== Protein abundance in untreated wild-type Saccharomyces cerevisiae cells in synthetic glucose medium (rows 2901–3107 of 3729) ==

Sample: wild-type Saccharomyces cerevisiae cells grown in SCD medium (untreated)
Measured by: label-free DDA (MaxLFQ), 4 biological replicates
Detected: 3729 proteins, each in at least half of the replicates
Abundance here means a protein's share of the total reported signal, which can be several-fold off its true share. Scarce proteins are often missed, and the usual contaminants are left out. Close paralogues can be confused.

Conserved oligomeric Golgi complex subunit 5 (COG5) [P53951] | 4.1 ppm
Mitochondrial metal transporter 2 (MMT2) [Q08970] | 4.1 ppm
Nucleoside transporter FUN26 (FUN26) [P31381] | 4.1 ppm
Protein AFG1 (AFG1) [P32317] | 4.1 ppm
Sporulation protein RMD1 (RMD1) [Q03441] | 4.1 ppm
Putative 2-hydroxyacid dehydrogenase YGL185C (YGL185C) [P53100] | 4.1 ppm, detected in 3 of 4
General transcription and DNA repair factor IIH subunit TFB4 (TFB4) [Q12004] | 4.1 ppm
Poly(A) RNA polymerase protein 2 (PAP2) [P53632] | 4.1 ppm
Transcriptional repressor OPI1 (OPI1) [P21957] | 4.1 ppm
Lipid droplet hydrolase 1 (LDH1) [P38139] | 4.1 ppm
Protein IMPACT homolog (YIH1) [P25637] | 4.1 ppm, detected in 3 of 4
[PSI+] induction protein 2 (PIN2) [Q12057] | 4.1 ppm
Protein TRI1 (TRI1) [Q05024] | 4.1 ppm
Leucine carboxyl methyltransferase 1 (PPM1) [Q04081] | 4.1 ppm, detected in 3 of 4
Peroxisomal acyl-coenzyme A thioester hydrolase 1 (TES1) [P41903] | 4.1 ppm
NuA3 HAT complex component PDP3 (PDP3) [Q06188] | 4.1 ppm
Protein transport protein SFT1 (SFT1) [P43682] | 4.1 ppm
Ammonium transporter MEP2 (MEP2) [P41948] | 4 ppm, detected in 3 of 4
Probable mannosyltransferase KTR7 (KTR7) [P40504] | 4 ppm
Probable secreted beta-glucosidase SUN4 (SUN4) [P53616] | 4 ppm, detected in 3 of 4
Vacuolar protein sorting-associated protein 51 (VPS51) [P36116] | 4 ppm
Calcineurin subunit B (CNB1) [P25296] | 4 ppm
SAGA complex subunit HFI1 (HFI1) [Q12060] | 4 ppm
Suppressor of lethality of KEX2 GAS1 double null mutant protein 1 (SKG1) [P36169] | 4 ppm
Ureidoglycolate lyase (DAL3) [P32459] | 4 ppm
Zinc-regulated transporter 2 (ZRT2) [Q12436] | 4 ppm
cAMP-dependent protein kinase type 2 (TPK2) [P06245] | 4 ppm, detected in 3 of 4
Invertase 2 (SUC2) [P00724] | 4 ppm
Pre-mRNA-splicing factor RDS3 (RDS3) [Q06835] | 4 ppm
Cytochrome oxidase assembly protein SHY1 (SHY1) [P53266] | 3.9 ppm
E3 ubiquitin-protein ligase DMA2 (DMA2) [P53924] | 3.9 ppm
Geranylgeranyl transferase type-2 subunit beta (BET2) [P20133] | 3.9 ppm
Mannosyl phosphorylinositol ceramide synthase regulatory protein CSG2 (CSG2) [P35206] | 3.9 ppm
Arrestin-related trafficking adapter 3 (ALY2) [P47029] | 3.9 ppm
RQC trigger complex subunit CUE3 (CUE3) [P53137] | 3.9 ppm
Negative cofactor 2 complex subunit alpha (BUR6) [P40096] | 3.9 ppm
Protein ECM21 (ECM21) [P38167] | 3.9 ppm
Transcriptional activator/repressor GIS1 (GIS1) [Q03833] | 3.9 ppm, detected in 3 of 4
Protein BUR2 (BUR2) [Q05949] | 3.9 ppm
High-affinity methionine permease (MUP1) [P50276] | 3.9 ppm
Protein YIP5 (YIP5) [P53108] | 3.9 ppm
mRNA 3'-end-processing protein RNA15 (RNA15) [P25299] | 3.9 ppm
DOA4-independent degradation protein 4 (DID4) [P36108] | 3.9 ppm
Protein ILM1 (ILM1) [P47155] | 3.9 ppm
Diphthamide biosynthesis protein 4 (JJJ3) [P47138] | 3.9 ppm
Sporulation protein RMD8 (RMD8) [P43620] | 3.8 ppm
Protein HYM1 (HYM1) [P32464] | 3.8 ppm
Ubiquitin carboxyl-terminal hydrolase 13 (UBP13) [P38187] | 3.8 ppm
Ribonucleases P/MRP protein subunit POP7 (POP7) [P38291] | 3.8 ppm
Pre-mRNA-processing ATP-dependent RNA helicase PRP5 (PRP5) [P21372] | 3.8 ppm, detected in 3 of 4
Isoleucine--tRNA ligase, mitochondrial (ISM1) [P48526] | 3.8 ppm
Mitochondrial pyruvate carrier 1 (MPC1) [P53157] | 3.8 ppm
Probable transcriptional regulatory protein HAH1 (YGR021W) [P53212] | 3.8 ppm
U2 small nuclear ribonucleoprotein B'' (MSL1) [P40567] | 3.8 ppm
Obg-like ATPase homolog (YLF2) [P38746] | 3.8 ppm, detected in 3 of 4
Ribosomal lysine N-methyltransferase 2 (RKM2) [Q03942] | 3.8 ppm
Ribosome assembly protein RSM22, mitochondrial (RSM22) [P36056] | 3.8 ppm
Histone deacetylase complex subunit CTI6 (CTI6) [Q08923] | 3.8 ppm
Mediator of RNA polymerase II transcription subunit 7 (MED7) [Q08278] | 3.8 ppm
CDC5 pindle pole body anchor protein 1 (CSA1) [Q06616] | 3.8 ppm
Dihydrofolate reductase (DFR1) [P07807] | 3.8 ppm, detected in 3 of 4
Succinate dehydrogenase assembly factor 2, mitochondrial (SDH5) [Q08230] | 3.7 ppm
ATPase synthesis protein 25, mitochondrial (ATP25) [Q03153] | 3.7 ppm
Histone acetyltransferase GCN5 (GCN5) [Q03330] | 3.7 ppm
KH domain-containing protein YLL032C (YLL032C) [Q07834] | 3.7 ppm
Mitochondrial Rho GTPase 1 (GEM1) [P39722] | 3.7 ppm
Serine/threonine-protein phosphatase 2A activator 1 (RRD1) [P40454] | 3.7 ppm
Putative tyrosine-protein phosphatase OCA6 (OCA6) [Q12454] | 3.7 ppm
Protein THP3 (THP3) [Q12049] | 3.7 ppm, detected in 3 of 4
Phospholipid-transporting ATPase accessory subunit CDC50 (CDC50) [P25656] | 3.7 ppm, detected in 3 of 4
Alpha-1,3-mannosyltransferase MNT3 (MNT3) [P40549] | 3.7 ppm
Transcriptional regulatory protein RXT3 (RXT3) [Q07458] | 3.7 ppm
Pre-mRNA-splicing factor CWC21 (CWC21) [Q03375] | 3.7 ppm
Ectonucleotide pyrophosphatase/phosphodiesterase 1 (NPP1) [P25353] | 3.7 ppm
Flippase kinase 1 (FPK1) [P53739] | 3.7 ppm
ATP synthase assembly factor FMC1, mitochondrial (FMC1) [P40491] | 3.7 ppm
Pre-mRNA-splicing factor SLU7 (SLU7) [Q02775] | 3.7 ppm
Leucine-rich repeat-containing protein SOG2 (SOG2) [Q08817] | 3.6 ppm
Repressor of RNA polymerase III transcription MAF1 (MAF1) [P41910] | 3.6 ppm
Peptide chain release factor 1, mitochondrial (MRF1) [P30775] | 3.6 ppm
ER membrane protein complex subunit 3 (EMC3) [P36039] | 3.6 ppm
Regulator of rDNA transcription protein 14 (RRT14) [P40470] | 3.6 ppm, detected in 3 of 4
Iron transporter FTH1 (FTH1) [P38310] | 3.6 ppm, detected in 3 of 4
Uncharacterized protein YGR122W (YGR122W) [P53272] | 3.6 ppm
Mitochondrial metal transporter 1 (MMT1) [Q03218] | 3.6 ppm
Uncharacterized protein YLR407W (YLR407W) [Q06070] | 3.6 ppm
Serine/threonine-protein phosphatase 4 regulatory subunit 2 (PSY4) [P38193] | 3.6 ppm
tRNA pseudouridine(31) synthase (PUS6) [P53294] | 3.6 ppm, detected in 3 of 4
FAS1 domain-containing protein YDR262W (YDR262W) [Q12331] | 3.6 ppm
Ino eighty subunit 3 (IES3) [Q12345] | 3.6 ppm
Imitation switch two complex protein 1 (ITC1) [P53125] | 3.6 ppm
Protein STE50 (STE50) [P25344] | 3.6 ppm
Protein SYG1 (SYG1) [P40528] | 3.6 ppm
DNA replication complex GINS protein PSF2 (PSF2) [P40359] | 3.6 ppm
Cell wall integrity sensor MID2 (MID2) [P36027] | 3.6 ppm
Glucan endo-1,3-beta-D-glucosidase 2 (ACF2) [Q12168] | 3.6 ppm
GPI transamidase component GAB1 (GAB1) [P41733] | 3.5 ppm
Condensin complex subunit 2 (BRN1) [P38170] | 3.5 ppm
NAD(P)H-hydrate epimerase (NNR1) [P40165] | 3.5 ppm
Structural maintenance of chromosomes protein 4 (SMC4) [Q12267] | 3.5 ppm, detected in 3 of 4
CBK1 kinase activator protein MOB2 (MOB2) [P43563] | 3.5 ppm
Increased recombination centers protein 6 (IRC6) [P43615] | 3.5 ppm, detected in 3 of 4
Transcriptional regulatory protein PHO23 (PHO23) [P50947] | 3.5 ppm
COMPASS component SWD1 (SWD1) [P39706] | 3.5 ppm
Transcription initiation factor TFIID subunit 8 (TAF8) [Q03750] | 3.5 ppm
DASH complex subunit SPC19 (SPC19) [Q03954] | 3.5 ppm
Aspartic proteinase 3 (YPS1) [P32329] | 3.5 ppm
Phosphate system positive regulatory protein PHO4 (PHO4) [P07270] | 3.5 ppm, detected in 3 of 4
Probable oxidoreductase ENV9 (ENV9) [Q08651] | 3.5 ppm
Protein YAE1 (YAE1) [P47118] | 3.5 ppm
Maintenance of telomere capping protein 5 (MTC5) [Q03897] | 3.5 ppm, detected in 2 of 4
Clathrin coat assembly protein AP180A (YAP1801) [P38856] | 3.5 ppm
Protein transport protein SEC20 (SEC20) [P28791] | 3.5 ppm
Phospholipid-transporting ATPase accessory subunit CRF1 (YNR048W) [P53740] | 3.5 ppm
Vacuolar cation-transporting ATPase YPK9 (YPK9) [Q12697] | 3.5 ppm
WD repeat-containing protein YPL247C (YPL247C) [Q12523] | 3.5 ppm
GLC7-interacting protein 4 (GIP4) [P39732] | 3.5 ppm
Serine/threonine-protein kinase KIN4 (KIN4) [Q01919] | 3.5 ppm
Arginine--tRNA ligase, mitochondrial (MSR1) [P38714] | 3.4 ppm
Small ribosomal subunit protein bS18m (RSM18) [P40033] | 3.4 ppm
Regulatory protein PHO2 (PHO2) [P07269] | 3.4 ppm
Transcription factor TFIIIB component B'' (BDP1) [P46678] | 3.4 ppm, detected in 3 of 4
SCOCO-like protein 1 (SLO1) [Q3E784] | 3.4 ppm, detected in 3 of 4
Very-long-chain (3R)-3-hydroxyacyl-CoA dehydratase PHS1 (PHS1) [P40857] | 3.4 ppm, detected in 3 of 4
NEDD8-conjugating enzyme UBC12 (UBC12) [P52491] | 3.4 ppm
Putative protease AXL1 (AXL1) [P40851] | 3.4 ppm, detected in 3 of 4
SAGA complex subunit SPT3 (SPT3) [P06844] | 3.4 ppm
Pre-mRNA-splicing factor PRP46 (PRP46) [Q12417] | 3.4 ppm
RNA exonuclease NGL1 (NGL1) [Q08213] | 3.4 ppm
General transcription and DNA repair factor IIH subunit TFB5 (TFB5) [Q3E7C1] | 3.4 ppm
Serine/threonine-protein kinase DBF20 (DBF20) [P32328] | 3.4 ppm
Protein BNI4 (BNI4) [P53858] | 3.4 ppm
Something about silencing protein 5 (SAS5) [Q99314] | 3.4 ppm
DNA repair protein RAD50 (RAD50) [P12753] | 3.4 ppm
LSM2-LSM8 complex subunit LSM8 (LSM8) [P47093] | 3.4 ppm
Protein AST2 (AST2) [P39945] | 3.4 ppm
Elongin-C (ELC1) [Q03071] | 3.4 ppm
Vacuolar amino acid transporter 7 (AVT7) [P40501] | 3.4 ppm
Zinc-dependent endopolyphosphatase (PPN2) [P40152] | 3.3 ppm
Protein HIT1 (HIT1) [P46973] | 3.3 ppm
Vacuolar arginine/histidine antiporter YPQ2 (YPQ2) [Q06328] | 3.3 ppm, detected in 3 of 4
Rho-GTPase-activating protein RGD3 (RGD3) [P38870] | 3.3 ppm, detected in 2 of 4
ARF guanine-nucleotide exchange factor 1 (GEA1) [P47102] | 3.3 ppm
SAGA complex subunit NGG1 (NGG1) [P32494] | 3.3 ppm, detected in 3 of 4
Chaotic nuclear migration protein 67 (CNM67) [P53865] | 3.3 ppm
Transcription factor tau 131 kDa subunit (TFC4) [P33339] | 3.3 ppm
Malate synthase 2 (DAL7) [P21826] | 3.3 ppm, detected in 3 of 4
Anaphase-promoting complex subunit CDC27 (CDC27) [P38042] | 3.3 ppm
Ethanolamine kinase (EKI1) [Q03764] | 3.3 ppm
Cell wall integrity and stress response component 2 (WSC2) [P53832] | 3.3 ppm
Uracil-DNA glycosylase (UNG1) [P12887] | 3.3 ppm
Origin recognition complex subunit 3 (ORC3) [P54790] | 3.3 ppm
Protein SQS1 (SQS1) [P53866] | 3.3 ppm
Peroxisomal ATPase PEX1 (PEX1) [P24004] | 3.3 ppm
Uncharacterized mitochondrial outer membrane protein YDR381C-A (YDR381C-A) [Q3E6R5] | 3.3 ppm
Protein JLP2 (JLP2) [P40206] | 3.3 ppm, detected in 3 of 4
DASH complex subunit HSK3 (HSK3) [P69852] | 3.3 ppm
Mitochondrial outer membrane protein OM45 (OM45) [P16547] | 3.3 ppm
Serine/threonine-protein kinase PSK1 (PSK1) [P31374] | 3.3 ppm
Pyridoxal 5'-phosphate synthase subunit SNZ1 (SNZ1) [Q03148] | 3.3 ppm
Protein SCO2, mitochondrial (SCO2) [P38072] | 3.3 ppm, detected in 3 of 4
Kinetochore protein SPC25 (SPC25) [P40014] | 3.2 ppm
tRNA-dihydrouridine(20a/20b) synthase [NAD(P)+] (DUS4) [Q06063] | 3.2 ppm
Trafficking protein particle complex II-specific subunit 65 (TRS65) [P32893] | 3.2 ppm
Diadenosine 5',5'''-P1,P4-tetraphosphate phosphorylase 2 (APA2) [P22108] | 3.2 ppm
Vacuolar morphogenesis protein 6 (VAM6) [Q07468] | 3.2 ppm
23 kDa U4/U6.U5 small nuclear ribonucleoprotein component (SNU23) [Q12368] | 3.2 ppm
Pre-mRNA-splicing factor 6 (PRP6) [P19735] | 3.2 ppm
Protein SOV1, mitochondrial (SOV1) [Q04748] | 3.2 ppm, detected in 2 of 4
Serine/threonine-protein kinase KSP1 (KSP1) [P38691] | 3.2 ppm
N-acetylglucosaminyl-phosphatidylinositol de-N-acetylase (GPI12) [P23797] | 3.2 ppm
Probable alcohol acetyltransferase (IMO32) [P53219] | 3.2 ppm
CCR4-associated factor 4 (CAF4) [P36130] | 3.2 ppm
Triacylglycerol lipase 3 (TGL3) [P40308] | 3.2 ppm
Regulator of V-ATPase in vacuolar membrane protein 2 (RAV2) [Q03956] | 3.2 ppm, detected in 3 of 4
Transcription factor BYE1 (BYE1) [P36106] | 3.2 ppm, detected in 3 of 4
Transcriptional regulatory protein SAP30 (SAP30) [P38429] | 3.2 ppm
Protein PET117, mitochondrial (PET117) [Q02771] | 3.2 ppm
Bud site selection protein 7 (BUD7) [Q08754] | 3.2 ppm, detected in 3 of 4
Protein NAM8 (NAM8) [Q00539] | 3.2 ppm, detected in 3 of 4
DNA mismatch repair protein MLH1 (MLH1) [P38920] | 3.2 ppm
Oligo(A)/oligo(T)-binding protein (DAT1) [P13483] | 3.2 ppm
Nonsense-mediated mRNA decay protein 2 (NMD2) [P38798] | 3.1 ppm
ADIPOR-like receptor IZH1 (IZH1) [Q03419] | 3.1 ppm
IME2-dependent-signaling protein (IDS2) [P46958] | 3.1 ppm
Probable 26S proteasome subunit YTA6 (YTA6) [P40328] | 3.1 ppm
Protein HIR2 (HIR2) [P32480] | 3.1 ppm
Glutaredoxin-8 (GRX8) [Q05926] | 3.1 ppm
Aspartate--tRNA ligase, mitochondrial (MSD1) [P15179] | 3.1 ppm
Transcriptional regulator CRZ1 (CRZ1) [P53968] | 3.1 ppm
Sister chromatid cohesion protein DCC1 (DCC1) [P25559] | 3.1 ppm, detected in 3 of 4
Peptidyl-prolyl cis-trans isomerase CYP8 (CPR8) [P53728] | 3.1 ppm, detected in 3 of 4
Condensin complex subunit 1 (YCS4) [Q06156] | 3.1 ppm
Serine/threonine-protein phosphatase 2A activator 2 (RRD2) [Q12461] | 3.1 ppm, detected in 3 of 4
Vacuolar fusion protein MON1 (MON1) [P53129] | 3.1 ppm, detected in 2 of 4
Trans-acting factor D (RAF1) [Q06891] | 3.1 ppm
Protein LDB19 (LDB19) [Q12502] | 3 ppm
CRAL-TRIO domain-containing protein YKL091C (YKL091C) [P33324] | 3 ppm
Mitochondrial ATPase complex subunit ATP10 (ATP10) [P18496] | 3 ppm
Probable dolichyl-phosphate-mannose--protein mannosyltransferase 7 (PMT7) [Q06644] | 3 ppm
COX assembly mitochondrial protein 2 (CMC2) [Q3E7A4] | 3 ppm
Trafficking protein particle complex III-specific subunit 85 (TRS85) [P46944] | 3 ppm
Homocysteine/cysteine synthase (HSU1) [Q12198] | 3 ppm
Asparagine--tRNA ligase, mitochondrial (SLM5) [P25345] | 3 ppm
Ubiquitin ligase complex F-box protein UFO1 (UFO1) [Q04511] | 3 ppm
Zinc finger protein MSN2 (MSN2) [P33748] | 3 ppm
Proteasome chaperone 3 (IRC25) [Q07951] | 3 ppm, detected in 3 of 4